Drosophila melanogaster CG9331, CG9331, isoform B

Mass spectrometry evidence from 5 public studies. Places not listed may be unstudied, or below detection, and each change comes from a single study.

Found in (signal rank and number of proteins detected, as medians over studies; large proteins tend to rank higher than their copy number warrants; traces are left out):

- whole body [no. 180 of 3100 (1 study)]
- midgut [no. 260 of 1400 (1 study)]
- S2R+ cells [no. 800 of 4200 (1 study)]
- male accessory gland [no. 930 of 1500 (1 study)]

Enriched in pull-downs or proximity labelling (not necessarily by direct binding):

- biotinylated proteins pulled down from larval hemolymph of Drosophila melanogaster expressing a biotin ligase in the fat body; Golgi Mgat2-TurboID vs lacZ control without TurboID: 24-fold (n=3)
- biotinylated proteins pulled down from larval hemolymph of Drosophila melanogaster expressing a biotin ligase in the fat body; ER BirA*G3-ER vs lacZ control without TurboID: 28-fold (n=3)